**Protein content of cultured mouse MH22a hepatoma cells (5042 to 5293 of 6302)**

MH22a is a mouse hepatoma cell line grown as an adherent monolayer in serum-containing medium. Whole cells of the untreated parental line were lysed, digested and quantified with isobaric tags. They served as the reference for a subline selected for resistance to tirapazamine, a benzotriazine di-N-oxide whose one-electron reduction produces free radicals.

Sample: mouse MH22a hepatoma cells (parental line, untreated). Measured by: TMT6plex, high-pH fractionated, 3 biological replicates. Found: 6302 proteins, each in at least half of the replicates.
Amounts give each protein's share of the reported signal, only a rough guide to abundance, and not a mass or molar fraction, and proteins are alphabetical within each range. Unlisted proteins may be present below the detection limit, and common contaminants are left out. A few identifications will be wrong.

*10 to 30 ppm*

| Gene | Name |
| --- | --- |
| 2010300C02Rik | Protein 2010300C02Rik |
| 6430548M08Rik | Protein 6430548M08Rik |
| Abca3 | Phospholipid-transporting ATPase ABCA3 |
| Abr | Active breakpoint cluster region-related protein |
| Acbd6 | Acyl-CoA-binding domain-containing protein 6 |
| Acyp2 | Acylphosphatase-2 |
| Adh1 | Alcohol dehydrogenase 1 |
| Aen | Apoptosis-enhancing nuclease |
| Agpat1 | 1-acyl-sn-glycerol-3-phosphate acyltransferase |
| Ambra1 | Activating molecule in BECN1-regulated autophagy protein 1 |
| Ammecr1 | Nuclear protein AMMECR1 |
| Angel2 | Protein angel homolog 2 |
| Anp32e | Acidic leucine-rich nuclear phosphoprotein 32 family member E |
| Aph1a | Gamma-secretase subunit APH-1A |
| Aplp2 | Amyloid-like protein 2 |
| Arl3 | ADP-ribosylation factor-like protein 3 |
| Armh3 | Armadillo-like helical domain-containing protein 3 |
| Arnt | Aryl hydrocarbon receptor nuclear translocator |
| Arsb | Arylsulfatase B |
| Atf7 | Activating transcription factor 7, isoform CRA_a |
| Atp7b | Copper-transporting ATPase 2 |
| Atrn | Attractin |
| Atxn1 | Ataxin-1 |
| Axin1 | Axin-1 |
| B4galnt1 | Beta-1,4 N-acetylgalactosaminyltransferase 1 |
| Bak1 | Bcl-2 homologous antagonist/killer |
| Bckdk | [3-methyl-2-oxobutanoate dehydrogenase [lipoamide]] kinase, mitochondrial |
| Birc2 | Baculoviral IAP repeat-containing protein 2 |
| Bles03 | UPF0696 protein C11orf68 homolog |
| Bloc1s4 | Biogenesis of lysosome-related organelles complex 1 subunit 4 |
| Bloc1s5 | Biogenesis of lysosome-related organelles complex 1 subunit 5 |
| Bmp1 | Bone morphogenetic protein 1 |
| Bola1 | BolA-like protein 1 |
| C2cd2 | C2 domain-containing protein 2 |
| Camk1 | Calcium/calmodulin-dependent protein kinase I |
| Cbarp | Voltage-dependent calcium channel beta subunit-associated regulatory protein |
| Ccdc174 | Coiled-coil domain-containing protein 174 |
| Ccnc | Cyclin-C |
| Ccp110 | Centriolar coiled-coil protein of 110 kDa |
| Cd47 | Leukocyte surface antigen CD47 |
| Cdca8 | Borealin |
| Cenpp | Centromere protein P |
| Cep72 | Centrosomal protein of 72 kDa |
| Chic2 | Cysteine-rich hydrophobic domain-containing protein 2 |
| Chlsn | Cholesin |
| Chpf2 | MCG16489, isoform CRA_a |
| Clk3 | Dual specificity protein kinase CLK3 |
| Coa3 | Cytochrome c oxidase assembly factor 3 homolog, mitochondrial |
| Commd1 | COMM domain containing 1 |
| Commd10 | COMM domain containing 10, isoform CRA_c |
| Dag1 | Dystroglycan |
| Daxx | Death domain-associated protein 6 |
| Dcaf5 | DDB1- and CUL4-associated factor 5 |
| Dda1 | DET1- and DDB1-associated protein 1 |
| Ddx4 | DEAD box polypeptide 4 |
| Dennd1b | DENN domain-containing protein 1B |
| Dennd2b | DENN domain-containing protein 2B |
| Dennd4b | DENN domain-containing protein 4B |
| Dlgap4 | Disks large-associated protein 4 |
| Dnase2a | Deoxyribonuclease-2-alpha |
| Dock6 | Dedicator of cytokinesis protein 6 |
| Dph2 | 2-(3-amino-3-carboxypropyl)histidine synthase subunit 2 |
| Dph7 | Diphthine methyltransferase |
| Dr1 | Protein Dr1 |
| Dstyk | Dual serine/threonine and tyrosine protein kinase |
| Edem3 | alpha-1,2-Mannosidase |
| Eef1akmt2 | EEF1A lysine methyltransferase 2 |
| Efr3a | Protein EFR3 homolog A |
| Egr1 | Early growth response protein 1 |
| Elp6 | Elongator complex protein 6 |
| Emc4 | ER membrane protein complex subunit 4 |
| Enpp5 | Ectonucleotide pyrophosphatase/phosphodiesterase family member 5 |
| Erich1 | Protein Erich1 |
| Etv3 | ETS translocation variant 3 |
| F8a1 | 40-kDa huntingtin-associated protein |
| Fads2 | Acyl-CoA 6-desaturase |
| Fam120b | Constitutive coactivator of peroxisome proliferator-activated receptor gamma |
| Fam120c | Constitutive coactivator of PPAR-gamma-like protein 2 |
| Fam160a2 | FTS and Hook-interacting protein |
| Fam172a | Protein FAM172A |
| Fam96b | Mitotic spindle-associated MMXD complex subunit MIP18 |
| Fars2 | Phenylalanine--tRNA ligase, mitochondrial |
| Fastkd5 | FAST kinase domain-containing protein 5, mitochondrial |
| Fbxw11 | F-box/WD repeat-containing protein 11 |
| Fcf1 | rRNA-processing protein FCF1 homolog |
| Fpgs | Folylpolyglutamate synthase, mitochondrial |
| Frmd6 | FERM domain-containing protein 6 |
| Frmd8 | FERM domain-containing protein 8 |
| Gata4 | Transcription factor GATA-4 |
| Gdpgp1 | GDP-D-glucose phosphorylase 1 |
| Gemin2 | Gem-associated protein 2 |
| Ggcx | Gamma-glutamyl carboxylase |
| Ggt7 | Glutathione hydrolase 7 |
| Glmn | Glomulin |
| Gls2 | Glutaminase liver isoform, mitochondrial |
| Gon4l | GON-4-like protein |
| Gpalpp1 | GPALPP motifs-containing protein 1 |
| Gramd1a | GRAM domain-containing protein 1A |
| Gsk3a | Glycogen synthase kinase-3 alpha |
| Gtf2h4 | General transcription factor IIH subunit 4 |
| H2-D1 | H-2 class I histocompatibility antigen, D-K alpha chain |
| Haus5 | HAUS augmin-like complex subunit 5 |
| Hbegf | Proheparin-binding EGF-like growth factor |
| Hmgb3 | High mobility group protein B3 |
| Hmox1 | Heme oxygenase 1 |
| Homer1 | Homer protein homolog 1 |
| Hpse | Heparanase |
| Hsbp1 | Heat shock factor-binding protein 1 |
| Hsf1 | Heat shock factor protein 1 |
| Hyi | Putative hydroxypyruvate isomerase |
| Iba57 | Iron-sulfur cluster assembly factor IBA57, mitochondrial |
| Ift25 | Intraflagellar transport protein 25 homolog |
| Inpp4a | Type I inositol 3,4-bisphosphate 4-phosphatase |
| Inpp5e | 72 kDa inositol polyphosphate 5-phosphatase |
| Ints15 | Integrator complex subunit 15 |
| Kat6a | Histone acetyltransferase |
| Kctd3 | BTB/POZ domain-containing protein KCTD3 |
| Kdm4c | Lysine-specific demethylase 4C |
| Kmt2b | Histone-lysine N-methyltransferase 2B |
| Kras | GTPase KRas |
| Lamtor1 | Ragulator complex protein LAMTOR1 |
| Limk1 | LIM domain kinase 1 |
| Lipt2 | Octanoyl-[acyl-carrier-protein]:protein N-octanoyltransferase LIPT2, mitochondrial |
| Lrrc49 | Leucine-rich repeat-containing protein 49 |
| Lyplal1 | Lysophospholipase-like protein 1 |
| Lztr1 | Leucine-zipper-like transcriptional regulator 1 |
| Maged1 | Melanoma-associated antigen D1 |
| Map3k2 | Mitogen activated protein kinase kinase kinase 2 |
| March5 | E3 ubiquitin-protein ligase MARCH5 |
| Mboat1 | Membrane-bound glycerophospholipid O-acyltransferase 1 |
| Mecp2 | Methyl-CpG-binding protein 2 |
| Med27 | Mediator of RNA polymerase II transcription subunit 27 |
| Mlst8 | Target of rapamycin complex subunit LST8 |
| Mpi | Mannose-6-phosphate isomerase |
| Mrpl12 | Large ribosomal subunit protein bL12m |
| Mrpl30 | Large ribosomal subunit protein uL30m |
| Mrps21 | 28S ribosomal protein S21, mitochondrial |
| Mrps24 | Small ribosomal subunit protein uS3m |
| Mtf2 | Metal-response element-binding transcription factor 2 |
| Mtif3 | Mitochondrial translational initiation factor 3 |
| Mtmr10 | Myotubularin-related protein 10 |
| Mvb12a | Multivesicular body subunit 12A |
| N4bp2 | Protein N4bp2 |
| Nav1 | Neuron navigator 1 |
| Ndst1 | Bifunctional heparan sulfate N-deacetylase/N-sulfotransferase 1 |
| Nepro | Nucleolus and neural progenitor protein |
| Nf2 | Merlin |
| Nip7 | 60S ribosome subunit biogenesis protein NIP7 homolog |
| Nme7 | Nucleoside diphosphate kinase homolog 7 |
| Noc4l | Nucleolar complex protein 4 homolog |
| Nprl2 | GATOR1 complex protein NPRL2 |
| Nrf1 | Nrf1 protein |
| Ntpcr | Cancer-related nucleoside-triphosphatase homolog |
| Nufip1 | FMR1-interacting protein NUFIP1 |
| Ociad2 | OCIA domain-containing protein 2 |
| Otud3 | OTU domain-containing protein 3 |
| Pafah1b2 | Platelet-activating factor acetylhydrolase IB subunit alpha2 |
| Papolg | Poly(A) polymerase gamma |
| Pfkfb1 | 6-phosphofructo-2-kinase/fructose-2,6-bisphosphatase 1 |
| Pla2g6 | 85/88 kDa calcium-independent phospholipase A2 |
| Plek2 | Pleckstrin-2 |
| Pnpo | Pyridoxine-5'-phosphate oxidase |
| Polg | DNA polymerase subunit gamma-1 |
| Pomp | Proteasome maturation protein |
| Ppif | Peptidyl-prolyl cis-trans isomerase F, mitochondrial |
| Ppp2r5e | Serine/threonine-protein phosphatase 2A 56 kDa regulatory subunit epsilon isoform |
| Praf2 | PRA1 family protein 2 |
| Prepl | Prolyl endopeptidase-like |
| Prorsd1 | Prolyl-tRNA synthetase associated domain-containing protein 1 |
| Q8VE95 | UPF0598 protein C8orf82 homolog |
| R3hdm4 | C030046I01Rik protein |
| Rad54b | DNA repair and recombination protein RAD54B |
| Ranbp6 | RAN binding protein 6 |
| Rbfa | Putative ribosome-binding factor A, mitochondrial |
| Rbm47 | RNA-binding protein 47 |
| Rbpms | RNA-binding protein with multiple splicing |
| Rbsn | Rabenosyn-5 |
| Riok3 | Serine/threonine-protein kinase RIO3 |
| Rlig1 | RNA ligase 1 |
| Rnaseh2a | Ribonuclease |
| Rnaseh2c | Ribonuclease H2 subunit C |
| Rnasel | 2-5A-dependent ribonuclease |
| Rpa3 | Replication protein A 14 kDa subunit |
| Rpp38 | Ribonuclease P protein subunit p38 |
| Rps6kc1 | Ribosomal protein S6 kinase delta-1 |
| Rreb1 | Ras-responsive element-binding protein 1 |
| Rsbn1l | Protein Rsbn1l |
| Scfd2 | Sec1 family domain-containing protein 2 |
| Selenbp2 | Selenium-binding protein 2 |
| Sephs2 | Selenide, water dikinase 2 |
| Serpinb6b | NK13 |
| Sfmbt2 | Scm-like with four MBT domains protein 2 |
| Sh3bp5l | SH3 domain-binding protein 5-like |
| Siae | Sialate O-acetylesterase |
| Sike1 | Suppressor of IKBKE 1 |
| Slc15a4 | Solute carrier family 15 member 4 |
| Slc23a2 | Solute carrier family 23 member 2 |
| Slc25a30 | Kidney mitochondrial carrier protein 1 |
| Slc35e1 | Solute carrier family 35 member E1 |
| Slc6a9 | Sodium- and chloride-dependent glycine transporter 1 |
| Smarcal1 | SWI/SNF-related matrix-associated actin-dependent regulator of chromatin subfamily A-like protein 1 |
| Smarcd3 | SWI/SNF related, matrix associated, actin dependent regulator of chromatin, subfamily d, member 3, isoform CRA_a |
| Smg9 | Nonsense-mediated mRNA decay factor SMG9 |
| Smurf2 | E3 ubiquitin-protein ligase SMURF2 |
| Snapc4 | snRNA-activating protein complex subunit 4 |
| Snf8 | Vacuolar-sorting protein SNF8 |
| Sp2 | Transcription factor Sp2 |
| Spn | Leukosialin |
| Sqrdl | Sulfide:quinone oxidoreductase, mitochondrial |
| Stard5 | StAR-related lipid transfer protein 5 |
| Stk11 | Serine/threonine-protein kinase STK11 |
| Styx | Serine/threonine/tyrosine-interacting protein |
| Supt7l | STAGA complex 65 subunit gamma |
| Talpid3 | Protein TALPID3 |
| Tbc1d12 | TBC1 domain family member 12 |
| Tbc1d8 | TBC1 domain family member 8 |
| Tcp11l2 | T-complex protein 11-like protein 2 |
| Tdrd7 | Tudor domain-containing protein 7 |
| Tgoln1 | Tgoln1 protein |
| Tigar | 9630033F20Rik protein |
| Timm21 | Mitochondrial import inner membrane translocase subunit Tim21 |
| Timm29 | Mitochondrial import inner membrane translocase subunit Tim29 |
| Tle1 | Transducin-like enhancer protein 1 |
| Tmem102 | Transmembrane protein 102 |
| Tmem106b | Transmembrane protein 106B |
| Tmem59l | Transmembrane protein 59-like |
| Tnfrsf10b | Tumor necrosis factor receptor superfamily member 10B |
| Top3a | DNA topoisomerase 3-alpha |
| Top3b | DNA topoisomerase |
| Topors | E3 ubiquitin-protein ligase Topors |
| Tppp3 | Tubulin polymerization-promoting protein family member 3 |
| Trerf1 | Transcriptional-regulating factor 1 |
| Trim21 | E3 ubiquitin-protein ligase TRIM21 |
| Trim27 | Zinc finger protein RFP |
| Trim34a | E3 ubiquitin-protein ligase TRIM34A |
| Trir | Telomerase RNA component interacting RNase |
| Tsc1 | Hamartin |
| Ttc3 | E3 ubiquitin-protein ligase TTC3 |
| Txlng | Gamma-taxilin |
| Tyk2 | Non-receptor tyrosine-protein kinase TYK2 |
| Ube2f | NEDD8-conjugating enzyme UBE2F |
| Ubp1 | Upstream-binding protein 1 |
| Ufc1 | Ubiquitin-fold modifier conjugating enzyme 1, isoform CRA_c |
| Vav1 | Proto-oncogene vav |
| Vps54 | Vacuolar protein sorting-associated protein 54 |
| Wdr89 | WD repeat-containing protein 89 |
| Wwc1 | Protein KIBRA |
| Yipf3 | Protein YIPF3 |
| Yipf5 | Protein YIPF5 |
| Zdhhc20 | Palmitoyltransferase ZDHHC20 |
| Znf319 | Zinc finger protein 319 |
| Zscan21 | Zinc finger and SCAN domain-containing protein 21 |